Title: echdc3 Enoyl-CoA hydratase domain-containing protein 3, mitochondrial, Danio rerio

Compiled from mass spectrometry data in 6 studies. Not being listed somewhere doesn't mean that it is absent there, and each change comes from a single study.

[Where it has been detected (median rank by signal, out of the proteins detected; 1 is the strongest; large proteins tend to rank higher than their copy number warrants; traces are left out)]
* liver; rank 1200 of 5200 (1 study)
* larva; rank 3000 of 6000 (1 study)
* PAC2 cells; rank 3300 of 6400 (1 study)
* embryo; rank 3100 of 5700 (2 studies, 2200 to 4100)
* atrium; rank 3200 of 5300 (1 study)
* ventricle; rank 3200 of 5000 (1 study)